**ROHU_026056 (C4a anaphylatoxin), Labeo rohita**

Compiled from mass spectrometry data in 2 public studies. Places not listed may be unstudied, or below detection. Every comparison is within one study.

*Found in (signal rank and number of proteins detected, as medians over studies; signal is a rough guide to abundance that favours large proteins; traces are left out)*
* kidney  no. 190 of 820 (1 study)
* kidney (Labeo rohita with Edwardsiella tarda)  no. 270 of 660 (1 study)
* intestine  no. 850 of 2000 (1 study)